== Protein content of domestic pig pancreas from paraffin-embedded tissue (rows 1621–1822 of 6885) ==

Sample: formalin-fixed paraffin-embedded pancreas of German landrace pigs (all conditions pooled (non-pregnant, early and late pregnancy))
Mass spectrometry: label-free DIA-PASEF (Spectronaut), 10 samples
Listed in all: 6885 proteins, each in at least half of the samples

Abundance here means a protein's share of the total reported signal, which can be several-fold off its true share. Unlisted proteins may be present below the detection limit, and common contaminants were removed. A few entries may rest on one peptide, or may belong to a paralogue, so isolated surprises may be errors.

{"rank": 1621, "gene": "XPO5", "protein": "Exportin 5", "abundance (ppm)": 64, "found in": "10/10"}
{"rank": 1622, "gene": "ALG12", "protein": "Mannosyltransferase", "abundance (ppm)": 64, "found in": "10/10"}
{"rank": 1623, "gene": "MRTO4", "protein": "Ribosome assembly factor mrt4", "abundance (ppm)": 64, "found in": "10/10"}
{"rank": 1624, "gene": "EMC1", "protein": "ER membrane protein complex subunit 1", "abundance (ppm)": 64, "found in": "10/10"}
{"rank": 1625, "gene": "HNRNPH2", "protein": "Heterogeneous nuclear ribonucleoprotein H2", "abundance (ppm)": 64, "found in": "10/10"}
{"rank": 1626, "gene": "PSMF1", "protein": "Proteasome inhibitor PI31 subunit", "abundance (ppm)": 64, "found in": "10/10"}
{"rank": 1627, "gene": "CACYBP", "protein": "Calcyclin-binding protein", "abundance (ppm)": 63, "found in": "10/10"}
{"rank": 1628, "gene": "NCSTN", "protein": "Nicastrin", "abundance (ppm)": 63, "found in": "10/10"}
{"rank": 1629, "gene": "LZIC", "protein": "Leucine zipper and CTNNBIP1 domain containing", "abundance (ppm)": 63, "found in": "10/10"}
{"rank": 1630, "gene": "AP2M1", "protein": "AP-2 complex subunit mu", "abundance (ppm)": 63, "found in": "10/10"}
{"rank": 1631, "gene": "PPP2R2A", "protein": "Serine/threonine-protein phosphatase 2A 55 kDa regulatory subunit B alpha isoform", "abundance (ppm)": 63, "found in": "10/10"}
{"rank": 1632, "gene": "CUL1", "protein": "Cullin 1", "abundance (ppm)": 63, "found in": "10/10"}
{"rank": 1633, "gene": "SGPL1", "protein": "sphinganine-1-phosphate aldolase", "abundance (ppm)": 63, "found in": "10/10"}
{"rank": 1634, "gene": "GBA1", "protein": "Lysosomal acid glucosylceramidase", "abundance (ppm)": 63, "found in": "10/10"}
{"rank": 1635, "gene": "TATDN1", "protein": "Deoxyribonuclease TATDN1", "abundance (ppm)": 63, "found in": "10/10"}
{"rank": 1636, "gene": "THUMPD1", "protein": "THUMP domain-containing protein", "abundance (ppm)": 63, "found in": "10/10"}
{"rank": 1637, "gene": "QSOX1", "protein": "Sulfhydryl oxidase", "abundance (ppm)": 63, "found in": "10/10"}
{"rank": 1638, "gene": "NFIC", "protein": "Nuclear factor 1 C-type", "abundance (ppm)": 63, "found in": "10/10"}
{"rank": 1639, "gene": "RINT1", "protein": "RAD50 interactor 1", "abundance (ppm)": 63, "found in": "10/10"}
{"rank": 1640, "gene": "PIK3AP1", "protein": "Uncharacterized protein", "abundance (ppm)": 63, "found in": "10/10"}
{"rank": 1641, "gene": "MCCC1", "protein": "Methylcrotonyl-CoA carboxylase subunit 1", "abundance (ppm)": 63, "found in": "10/10"}
{"rank": 1642, "gene": "DDX46", "protein": "RNA helicase", "abundance (ppm)": 63, "found in": "10/10"}
{"rank": 1643, "gene": "SDC4", "protein": "Syndecan-4", "abundance (ppm)": 63, "found in": "10/10"}
{"rank": 1644, "gene": "AFDN", "protein": "Afadin, adherens junction formation factor", "abundance (ppm)": 63, "found in": "10/10"}
{"rank": 1645, "gene": "VBP1", "protein": "VHL binding protein 1", "abundance (ppm)": 62, "found in": "10/10"}
{"rank": 1646, "gene": "PPIG", "protein": "peptidylprolyl isomerase", "abundance (ppm)": 62, "found in": "10/10"}
{"rank": 1647, "gene": "HID1", "protein": "HID1 domain containing", "abundance (ppm)": 62, "found in": "10/10"}
{"rank": 1648, "gene": "CORO7", "protein": "Coronin", "abundance (ppm)": 62, "found in": "10/10"}
{"rank": 1649, "gene": "DYNC1I2", "protein": "Cytoplasmic dynein 1 intermediate chain 2", "abundance (ppm)": 62, "found in": "10/10"}
{"rank": 1650, "gene": "AP1G1", "protein": "AP-1 complex subunit gamma", "abundance (ppm)": 62, "found in": "10/10"}
{"rank": 1651, "gene": "DPYD", "protein": "Dihydropyrimidine dehydrogenase [NADP(+)]", "abundance (ppm)": 62, "found in": "10/10"}
{"rank": 1652, "gene": "PTK2", "protein": "Focal adhesion kinase 1", "abundance (ppm)": 62, "found in": "10/10"}
{"rank": 1653, "gene": "NDUFB5", "protein": "NADH dehydrogenase [ubiquinone] 1 beta subcomplex subunit 5, mitochondrial", "abundance (ppm)": 62, "found in": "10/10"}
{"rank": 1654, "gene": "ENSA", "protein": "Alpha-endosulfine", "abundance (ppm)": 62, "found in": "10/10"}
{"rank": 1655, "gene": "TMEM115", "protein": "Transmembrane protein 115", "abundance (ppm)": 62, "found in": "10/10"}
{"rank": 1656, "gene": "PDCD10", "protein": "Programmed cell death 10", "abundance (ppm)": 62, "found in": "10/10"}
{"rank": 1657, "gene": "ACTR10", "protein": "Actin-related protein 10", "abundance (ppm)": 62, "found in": "10/10"}
{"rank": 1658, "gene": "GAP43", "protein": "Neuromodulin", "abundance (ppm)": 62, "found in": "10/10"}
{"rank": 1659, "gene": "SIRT2", "protein": "NAD-dependent protein deacetylase sirtuin-2", "abundance (ppm)": 62, "found in": "10/10"}
{"rank": 1660, "gene": "CPOX", "protein": "coproporphyrinogen oxidase", "abundance (ppm)": 62, "found in": "10/10"}
{"rank": 1661, "gene": "MAPK9", "protein": "Stress-activated protein kinase JNK", "abundance (ppm)": 62, "found in": "10/10"}
{"rank": 1662, "gene": "IBA57", "protein": "Iron-sulfur cluster assembly factor IBA57", "abundance (ppm)": 62, "found in": "10/10"}
{"rank": 1663, "gene": "EPHX2", "protein": "Bifunctional epoxide hydrolase 2", "abundance (ppm)": 61, "found in": "10/10"}
{"rank": 1664, "gene": "COX7A2L", "protein": "Cytochrome c oxidase subunit 7A2 like", "abundance (ppm)": 61, "found in": "10/10"}
{"rank": 1665, "gene": "FAM3C", "protein": "Protein FAM3C", "abundance (ppm)": 61, "found in": "10/10"}
{"rank": 1666, "gene": "ESYT1", "protein": "Extended synaptotagmin 1", "abundance (ppm)": 61, "found in": "10/10"}
{"rank": 1667, "gene": "CHP1", "protein": "Calcineurin B homologous protein 1", "abundance (ppm)": 61, "found in": "10/10"}
{"rank": 1668, "gene": "PAXX", "protein": "PAXX non-homologous end joining factor", "abundance (ppm)": 61, "found in": "10/10"}
{"rank": 1669, "gene": "NDUFB3", "protein": "NADH dehydrogenase [ubiquinone] 1 beta subcomplex subunit 3", "abundance (ppm)": 61, "found in": "10/10"}
{"rank": 1670, "gene": "FEN1", "protein": "Flap endonuclease 1", "abundance (ppm)": 61, "found in": "10/10"}
{"rank": 1671, "gene": "HSPH1", "protein": "Heat shock protein family H (Hsp110) member 1", "abundance (ppm)": 61, "found in": "10/10"}
{"rank": 1672, "gene": "IGF2BP3", "protein": "Insulin-like growth factor 2 mRNA-binding protein 3", "abundance (ppm)": 61, "found in": "9/10"}
{"rank": 1673, "gene": "ABI1", "protein": "Abl interactor 1", "abundance (ppm)": 61, "found in": "10/10"}
{"rank": 1674, "gene": "GOLGA5", "protein": "Golgin subfamily A member 5", "abundance (ppm)": 61, "found in": "10/10"}
{"rank": 1675, "gene": "SART3", "protein": "Spliceosome associated factor 3, U4/U6 recycling protein", "abundance (ppm)": 61, "found in": "10/10"}
{"rank": 1676, "gene": "ADPGK", "protein": "ADP-dependent glucokinase", "abundance (ppm)": 61, "found in": "10/10"}
{"rank": 1677, "gene": "PPIH", "protein": "peptidylprolyl isomerase", "abundance (ppm)": 61, "found in": "10/10"}
{"rank": 1678, "gene": "PPP3R1", "protein": "Protein phosphatase 3 regulatory subunit B, alpha", "abundance (ppm)": 60, "found in": "10/10"}
{"rank": 1679, "gene": "F10", "protein": "Coagulation factor X", "abundance (ppm)": 60, "found in": "7/10"}
{"rank": 1680, "gene": "FN3KRP", "protein": "protein-ribulosamine 3-kinase", "abundance (ppm)": 60, "found in": "10/10"}
{"rank": 1681, "gene": "GNAQ", "protein": "Guanine nucleotide-binding protein G(q) subunit alpha", "abundance (ppm)": 60, "found in": "10/10"}
{"rank": 1682, "gene": "KIF13B", "protein": "Kinesin family member 13B", "abundance (ppm)": 60, "found in": "10/10"}
{"rank": 1683, "gene": "HSPA13", "protein": "Heat shock 70 kDa protein 13", "abundance (ppm)": 60, "found in": "10/10"}
{"rank": 1684, "gene": "LRRC57", "protein": "Leucine rich repeat containing 57", "abundance (ppm)": 60, "found in": "10/10"}
{"rank": 1685, "gene": "PCSK1N", "protein": "Proprotein convertase subtilisin/kexin type 1 inhibitor", "abundance (ppm)": 60, "found in": "10/10"}
{"rank": 1686, "gene": "AHCYL2", "protein": "Adenosylhomocysteinase like 2", "abundance (ppm)": 60, "found in": "10/10"}
{"rank": 1687, "gene": "FSCN1", "protein": "Fascin domain-containing protein", "abundance (ppm)": 60, "found in": "10/10"}
{"rank": 1688, "gene": "PI4KA", "protein": "1-phosphatidylinositol 4-kinase", "abundance (ppm)": 60, "found in": "10/10"}
{"rank": 1689, "gene": "NSUN2", "protein": "tRNA (cytosine(34)-C(5))-methyltransferase", "abundance (ppm)": 60, "found in": "10/10"}
{"rank": 1690, "gene": "GIGYF2", "protein": "GRB10 interacting GYF protein 2", "abundance (ppm)": 60, "found in": "10/10"}
{"rank": 1691, "gene": "QPCTL", "protein": "glutaminyl-peptide cyclotransferase", "abundance (ppm)": 60, "found in": "10/10"}
{"rank": 1692, "gene": "PSMB5", "protein": "Proteasome subunit beta", "abundance (ppm)": 60, "found in": "10/10"}
{"rank": 1693, "gene": "CTSC", "protein": "Dipeptidyl peptidase 1", "abundance (ppm)": 60, "found in": "10/10"}
{"rank": 1694, "gene": "AVEN", "protein": "Apoptosis and caspase activation inhibitor", "abundance (ppm)": 60, "found in": "10/10"}
{"rank": 1695, "gene": "DMD", "protein": "Dystrophin", "abundance (ppm)": 60, "found in": "10/10"}
{"rank": 1696, "gene": "TBXAS1", "protein": "Thromboxane-A synthase", "abundance (ppm)": 60, "found in": "10/10"}
{"rank": 1697, "gene": "EEFSEC", "protein": "Eukaryotic elongation factor, selenocysteine-tRNA specific", "abundance (ppm)": 59, "found in": "10/10"}
{"rank": 1698, "gene": "ANXA1", "protein": "Annexin A1", "abundance (ppm)": 59, "found in": "10/10"}
{"rank": 1699, "gene": "MAP7", "protein": "Microtubule associated protein 7", "abundance (ppm)": 59, "found in": "10/10"}
{"rank": 1700, "gene": "PPM1F", "protein": "Protein phosphatase, Mg2+/Mn2+ dependent 1F", "abundance (ppm)": 59, "found in": "10/10"}
{"rank": 1701, "gene": "SNRPA1", "protein": "Small nuclear ribonucleoprotein polypeptide A'", "abundance (ppm)": 59, "found in": "10/10"}
{"rank": 1702, "gene": "NPM3", "protein": "Nucleophosmin/nucleoplasmin 3", "abundance (ppm)": 59, "found in": "10/10"}
{"rank": 1703, "gene": "RABGGTA", "protein": "Geranylgeranyl transferase type-2 subunit alpha", "abundance (ppm)": 59, "found in": "10/10"}
{"rank": 1704, "gene": "MAP2K2", "protein": "Dual specificity mitogen-activated protein kinase kinase 2", "abundance (ppm)": 59, "found in": "10/10"}
{"rank": 1705, "gene": "SURF2", "protein": "Surfeit 2", "abundance (ppm)": 59, "found in": "10/10"}
{"rank": 1706, "gene": "TUBA3C", "protein": "Tubulin alpha chain", "abundance (ppm)": 59, "found in": "9/10"}
{"rank": 1707, "gene": "ERGIC1", "protein": "Endoplasmic reticulum-Golgi intermediate compartment protein", "abundance (ppm)": 59, "found in": "10/10"}
{"rank": 1708, "gene": "PKP2", "protein": "Plakophilin 2", "abundance (ppm)": 59, "found in": "10/10"}
{"rank": 1709, "gene": "MTCH1", "protein": "Mitochondrial carrier homolog 1", "abundance (ppm)": 59, "found in": "10/10"}
{"rank": 1710, "gene": "OCIAD1", "protein": "OCIA domain-containing protein 1", "abundance (ppm)": 59, "found in": "10/10"}
{"rank": 1711, "gene": "SCRN2", "protein": "Secernin-2", "abundance (ppm)": 58, "found in": "10/10"}
{"rank": 1712, "gene": "ISCA2", "protein": "Iron-sulfur cluster assembly 2", "abundance (ppm)": 58, "found in": "10/10"}
{"rank": 1713, "gene": "PLBD2", "protein": "Phospholipase B-like", "abundance (ppm)": 58, "found in": "10/10"}
{"rank": 1714, "gene": "TCOF1", "protein": "Treacle ribosome biogenesis factor 1", "abundance (ppm)": 58, "found in": "10/10"}
{"rank": 1715, "gene": "ECHDC1", "protein": "Ethylmalonyl-CoA decarboxylase", "abundance (ppm)": 58, "found in": "10/10"}
{"rank": 1716, "gene": "TBCB", "protein": "CAP-Gly domain-containing protein", "abundance (ppm)": 58, "found in": "10/10"}
{"rank": 1717, "gene": "PITHD1", "protein": "PITH domain containing 1", "abundance (ppm)": 58, "found in": "10/10"}
{"rank": 1718, "gene": "PAPSS1", "protein": "3'-phosphoadenosine 5'-phosphosulfate synthase 1", "abundance (ppm)": 58, "found in": "10/10"}
{"rank": 1719, "gene": "NDUFB7", "protein": "NADH dehydrogenase [ubiquinone] 1 beta subcomplex subunit 7", "abundance (ppm)": 58, "found in": "10/10"}
{"rank": 1720, "gene": "GTF2I", "protein": "General transcription factor II-I isoform 1", "abundance (ppm)": 58, "found in": "10/10"}
{"rank": 1721, "gene": "OTUB1", "protein": "ubiquitinyl hydrolase 1", "abundance (ppm)": 58, "found in": "10/10"}
{"rank": 1722, "gene": "CASP6", "protein": "Caspase-6", "abundance (ppm)": 58, "found in": "10/10"}
{"rank": 1723, "gene": "SF3B6", "protein": "Splicing factor 3B subunit 6", "abundance (ppm)": 58, "found in": "10/10"}
{"rank": 1724, "gene": "DDX19A", "protein": "RNA helicase", "abundance (ppm)": 58, "found in": "10/10"}
{"rank": 1725, "gene": "EIF2B3", "protein": "eIF-2B GDP-GTP exchange factor subunit gamma", "abundance (ppm)": 58, "found in": "10/10"}
{"rank": 1726, "gene": "PHF5A", "protein": "PHD finger protein 5A", "abundance (ppm)": 58, "found in": "10/10"}
{"rank": 1727, "gene": "SUMO1", "protein": "Small ubiquitin-related modifier 1", "abundance (ppm)": 58, "found in": "10/10"}
{"rank": 1728, "gene": "ATP1B3", "protein": "Sodium/potassium-transporting ATPase subunit beta", "abundance (ppm)": 58, "found in": "10/10"}
{"rank": 1729, "gene": "EARS2", "protein": "Probable glutamate--tRNA ligase, mitochondrial", "abundance (ppm)": 58, "found in": "10/10"}
{"rank": 1730, "gene": "KIF5B", "protein": "Kinesin-like protein", "abundance (ppm)": 58, "found in": "10/10"}
{"rank": 1731, "gene": "RAVER1", "protein": "Ribonucleoprotein, PTB binding 1", "abundance (ppm)": 58, "found in": "10/10"}
{"rank": 1732, "gene": "PRPF19", "protein": "Pre-mRNA-processing factor 19", "abundance (ppm)": 58, "found in": "10/10"}
{"rank": 1733, "gene": "KRTCAP2", "protein": "Keratinocyte-associated protein 2", "abundance (ppm)": 58, "found in": "10/10"}
{"rank": 1734, "gene": "SLC25A12", "protein": "Solute carrier family 25 member 12", "abundance (ppm)": 58, "found in": "10/10"}
{"rank": 1735, "gene": "PEF1", "protein": "Peflin", "abundance (ppm)": 58, "found in": "10/10"}
{"rank": 1736, "gene": "GPX8", "protein": "Glutathione peroxidase", "abundance (ppm)": 57, "found in": "10/10"}
{"rank": 1737, "gene": "ITGA2", "protein": "Integrin subunit alpha 2", "abundance (ppm)": 57, "found in": "10/10"}
{"rank": 1738, "gene": "EIF2D", "protein": "Eukaryotic translation initiation factor 2D", "abundance (ppm)": 57, "found in": "10/10"}
{"rank": 1739, "gene": "PCSK2", "protein": "Neuroendocrine convertase 2", "abundance (ppm)": 57, "found in": "10/10"}
{"rank": 1740, "gene": "BOLA2", "protein": "BolA family member 2", "abundance (ppm)": 57, "found in": "10/10"}
{"rank": 1741, "gene": "ILKAP", "protein": "ILK associated serine/threonine phosphatase", "abundance (ppm)": 57, "found in": "10/10"}
{"rank": 1742, "gene": "ROCK2", "protein": "Rho-associated protein kinase 2", "abundance (ppm)": 57, "found in": "10/10"}
{"rank": 1743, "gene": "KIAA1217", "protein": "KIAA1217 ortholog", "abundance (ppm)": 57, "found in": "10/10"}
{"rank": 1744, "gene": "TPP1", "protein": "Tripeptidyl-peptidase 1", "abundance (ppm)": 57, "found in": "10/10"}
{"rank": 1745, "gene": "PTP4A2", "protein": "Protein tyrosine phosphatase 4A2", "abundance (ppm)": 57, "found in": "10/10"}
{"rank": 1746, "gene": "CPNE1", "protein": "RNA-binding protein 12", "abundance (ppm)": 57, "found in": "10/10"}
{"rank": 1747, "gene": "MTCH2", "protein": "Mitochondrial carrier 2", "abundance (ppm)": 57, "found in": "10/10"}
{"rank": 1748, "gene": "NME3", "protein": "Nucleoside diphosphate kinase", "abundance (ppm)": 57, "found in": "10/10"}
{"rank": 1749, "gene": "SMAD2", "protein": "Mothers against decapentaplegic homolog", "abundance (ppm)": 57, "found in": "9/10"}
{"rank": 1750, "gene": "HDGFL2", "protein": "Hepatoma-derived growth factor-related protein 2", "abundance (ppm)": 57, "found in": "10/10"}
{"rank": 1751, "gene": "IARS2", "protein": "isoleucine--tRNA ligase", "abundance (ppm)": 57, "found in": "10/10"}
{"rank": 1752, "gene": "CSNK2A1", "protein": "non-specific serine/threonine protein kinase", "abundance (ppm)": 56, "found in": "10/10"}
{"rank": 1753, "gene": "WIPF2", "protein": "WAS/WASL interacting protein family member 2", "abundance (ppm)": 56, "found in": "10/10"}
{"rank": 1754, "gene": "LSM3", "protein": "U6 snRNA-associated Sm-like protein LSm3", "abundance (ppm)": 56, "found in": "10/10"}
{"rank": 1755, "gene": "CD81", "protein": "CD81 molecule", "abundance (ppm)": 56, "found in": "10/10"}
{"rank": 1756, "gene": "NDUFA5", "protein": "NADH dehydrogenase [ubiquinone] 1 alpha subcomplex subunit 5", "abundance (ppm)": 56, "found in": "10/10"}
{"rank": 1757, "gene": "EPB41", "protein": "Protein 4.1", "abundance (ppm)": 56, "found in": "10/10"}
{"rank": 1758, "gene": "ACYP1", "protein": "Acylphosphatase-1", "abundance (ppm)": 56, "found in": "10/10"}
{"rank": 1759, "gene": "XRCC6", "protein": "Ku domain-containing protein", "abundance (ppm)": 56, "found in": "10/10"}
{"rank": 1760, "gene": "ESYT2", "protein": "Extended synaptotagmin 2", "abundance (ppm)": 56, "found in": "10/10"}
{"rank": 1761, "gene": "CHMP2A", "protein": "Charged multivesicular body protein 2a", "abundance (ppm)": 56, "found in": "10/10"}
{"rank": 1762, "gene": "MFSD10", "protein": "Major facilitator superfamily domain containing 10", "abundance (ppm)": 56, "found in": "10/10"}
{"rank": 1763, "gene": "FKBP5", "protein": "peptidylprolyl isomerase", "abundance (ppm)": 56, "found in": "10/10"}
{"rank": 1764, "gene": "TGM2", "protein": "Protein-glutamine gamma-glutamyltransferase 2", "abundance (ppm)": 56, "found in": "10/10"}
{"rank": 1765, "gene": "HGH1", "protein": "Protein HGH1 homolog", "abundance (ppm)": 56, "found in": "10/10"}
{"rank": 1766, "gene": "GOLM2", "protein": "Protein GOLM2", "abundance (ppm)": 55, "found in": "10/10"}
{"rank": 1767, "gene": "SMC1A", "protein": "Structural maintenance of chromosomes protein", "abundance (ppm)": 55, "found in": "10/10"}
{"rank": 1768, "gene": "VAC14", "protein": "Protein VAC14 homolog", "abundance (ppm)": 55, "found in": "10/10"}
{"rank": 1769, "gene": "COMMD9", "protein": "COMM domain containing 9", "abundance (ppm)": 55, "found in": "10/10"}
{"rank": 1770, "gene": "ACSL1", "protein": "Long-chain-fatty-acid--CoA ligase", "abundance (ppm)": 55, "found in": "10/10"}
{"rank": 1771, "gene": "IGF2R", "protein": "Insulin like growth factor 2 receptor", "abundance (ppm)": 55, "found in": "10/10"}
{"rank": 1772, "gene": "SF3A1", "protein": "Splicing factor 3a subunit 1", "abundance (ppm)": 55, "found in": "10/10"}
{"rank": 1773, "gene": "FARP1", "protein": "FERM, ARHGEF and pleckstrin domain-containing protein 1", "abundance (ppm)": 55, "found in": "10/10"}
{"rank": 1774, "gene": "PLGRKT", "protein": "Plasminogen receptor with a C-terminal lysine", "abundance (ppm)": 55, "found in": "10/10"}
{"rank": 1775, "gene": "DDAH1", "protein": "dimethylargininase", "abundance (ppm)": 55, "found in": "10/10"}
{"rank": 1776, "gene": "SRC", "protein": "Tyrosine-protein kinase", "abundance (ppm)": 55, "found in": "10/10"}
{"rank": 1777, "gene": "CCDC6", "protein": "Coiled-coil domain containing 6", "abundance (ppm)": 55, "found in": "10/10"}
{"rank": 1778, "gene": "TCERG1", "protein": "Transcription elongation regulator 1", "abundance (ppm)": 55, "found in": "10/10"}
{"rank": 1779, "gene": "NDUFA7", "protein": "NADH dehydrogenase [ubiquinone] 1 alpha subcomplex subunit 7", "abundance (ppm)": 55, "found in": "10/10"}
{"rank": 1780, "gene": "NAT8", "protein": "N-acetyltransferase domain-containing protein", "abundance (ppm)": 55, "found in": "10/10"}
{"rank": 1781, "gene": "VMA21", "protein": "Vacuolar ATPase assembly factor VMA21", "abundance (ppm)": 55, "found in": "10/10"}
{"rank": 1782, "gene": "ARF6", "protein": "ADP-ribosylation factor 6", "abundance (ppm)": 55, "found in": "10/10"}
{"rank": 1783, "gene": "MUC1", "protein": "Mucin-1", "abundance (ppm)": 55, "found in": "10/10"}
{"rank": 1784, "gene": "LIG3", "protein": "DNA ligase", "abundance (ppm)": 54, "found in": "10/10"}
{"rank": 1785, "gene": "SMAD3", "protein": "Mothers against decapentaplegic homolog 3", "abundance (ppm)": 54, "found in": "10/10"}
{"rank": 1786, "gene": "CNN3", "protein": "Calponin", "abundance (ppm)": 54, "found in": "10/10"}
{"rank": 1787, "gene": "CXADR", "protein": "CXADR Ig-like cell adhesion molecule", "abundance (ppm)": 54, "found in": "10/10"}
{"rank": 1788, "gene": "RBBP4", "protein": "RB binding protein 4, chromatin remodeling factor", "abundance (ppm)": 54, "found in": "10/10"}
{"rank": 1789, "gene": "RANBP2", "protein": "RAN binding protein 2", "abundance (ppm)": 54, "found in": "10/10"}
{"rank": 1790, "gene": "COQ9", "protein": "Ubiquinone biosynthesis protein", "abundance (ppm)": 54, "found in": "10/10"}
{"rank": 1791, "gene": "CRELD1", "protein": "protein disulfide-isomerase", "abundance (ppm)": 54, "found in": "10/10"}
{"rank": 1792, "gene": "COG4", "protein": "Conserved oligomeric Golgi complex subunit 4", "abundance (ppm)": 54, "found in": "10/10"}
{"rank": 1793, "gene": "JPT2", "protein": "Jupiter microtubule associated homolog 2", "abundance (ppm)": 54, "found in": "10/10"}
{"rank": 1794, "gene": "KYAT1", "protein": "Kynurenine aminotransferase 1", "abundance (ppm)": 54, "found in": "10/10"}
{"rank": 1795, "gene": "BABAM2", "protein": "BRISC and BRCA1-A complex member 2", "abundance (ppm)": 54, "found in": "10/10"}
{"rank": 1796, "gene": "INSR", "protein": "Tyrosine-protein kinase receptor", "abundance (ppm)": 54, "found in": "10/10"}
{"rank": 1797, "gene": "GRB2", "protein": "Growth factor receptor bound protein 2", "abundance (ppm)": 54, "found in": "10/10"}
{"rank": 1798, "gene": "SLC25A4", "protein": "ADP/ATP translocase", "abundance (ppm)": 54, "found in": "10/10"}
{"rank": 1799, "gene": "CST3", "protein": "Cystatin C", "abundance (ppm)": 54, "found in": "10/10"}
{"rank": 1800, "gene": "CTBP1", "protein": "C-terminal binding protein 1", "abundance (ppm)": 54, "found in": "10/10"}
{"rank": 1801, "gene": "SORBS1", "protein": "Sorbin and SH3 domain containing 1", "abundance (ppm)": 54, "found in": "10/10"}
{"rank": 1802, "gene": "NUDT19", "protein": "Acyl-coenzyme A diphosphatase NUDT19", "abundance (ppm)": 54, "found in": "10/10"}
{"rank": 1803, "gene": "STRAP", "protein": "Serine-threonine kinase receptor-associated protein", "abundance (ppm)": 54, "found in": "10/10"}
{"rank": 1804, "gene": "DAZAP1", "protein": "DAZ associated protein 1", "abundance (ppm)": 53, "found in": "10/10"}
{"rank": 1805, "gene": "HCFC1", "protein": "Host cell factor C1", "abundance (ppm)": 53, "found in": "10/10"}
{"rank": 1806, "gene": "DPYSL4", "protein": "Dihydropyrimidinase like 4", "abundance (ppm)": 53, "found in": "10/10"}
{"rank": 1807, "gene": "MYG1", "protein": "MYG1 exonuclease", "abundance (ppm)": 53, "found in": "10/10"}
{"rank": 1808, "gene": "MTHFD2", "protein": "methenyltetrahydrofolate cyclohydrolase", "abundance (ppm)": 53, "found in": "10/10"}
{"rank": 1809, "gene": "CD151", "protein": "Tetraspanin", "abundance (ppm)": 53, "found in": "10/10"}
{"rank": 1810, "gene": "CPSF7", "protein": "Cleavage and polyadenylation specific factor 7", "abundance (ppm)": 53, "found in": "10/10"}
{"rank": 1811, "gene": "YIPF4", "protein": "Protein YIPF", "abundance (ppm)": 53, "found in": "10/10"}
{"rank": 1812, "gene": "NSDHL", "protein": "NAD(P) dependent steroid dehydrogenase-like", "abundance (ppm)": 53, "found in": "10/10"}
{"rank": 1813, "gene": "SLC37A4", "protein": "Solute carrier family 37 member 4", "abundance (ppm)": 53, "found in": "10/10"}
{"rank": 1814, "gene": "SEPTIN8", "protein": "Septin-8", "abundance (ppm)": 53, "found in": "10/10"}
{"rank": 1815, "gene": "COPS3", "protein": "COP9 signalosome complex subunit 3", "abundance (ppm)": 53, "found in": "10/10"}
{"rank": 1816, "gene": "GUK1", "protein": "Guanylate kinase", "abundance (ppm)": 53, "found in": "10/10"}
{"rank": 1817, "gene": "ENDOD1", "protein": "Endonuclease domain containing 1", "abundance (ppm)": 53, "found in": "10/10"}
{"rank": 1818, "gene": "MYL3", "protein": "Myosin light chain 3", "abundance (ppm)": 53, "found in": "10/10"}
{"rank": 1819, "gene": "CGN", "protein": "Cingulin", "abundance (ppm)": 53, "found in": "10/10"}
{"rank": 1820, "gene": "TANGO2", "protein": "Transport and golgi organization 2 homolog", "abundance (ppm)": 53, "found in": "10/10"}
{"rank": 1821, "gene": "TUBB3", "protein": "Tubulin beta chain", "abundance (ppm)": 53, "found in": "10/10"}
{"rank": 1822, "gene": "PSMD7", "protein": "Proteasome 26S subunit, non-ATPase 7", "abundance (ppm)": 53, "found in": "10/10"}